## SCAF8 – SR-related CTD associated factor 8, Chlorocebus sabaeus

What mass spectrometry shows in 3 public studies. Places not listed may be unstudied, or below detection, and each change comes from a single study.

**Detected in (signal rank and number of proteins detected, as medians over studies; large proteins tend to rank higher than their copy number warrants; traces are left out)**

- COS-7 cells [#1100 of 7900 (1 study)]
- Vero E6 cells [#1700 of 5100 (2 studies, 1600 to 1900)]
- Vero E6 cells (Chlorocebus sabaeus with Severe acute respiratory syndrome coronavirus 2) [#2000 of 5200 (2 studies, 1900 to 2100)]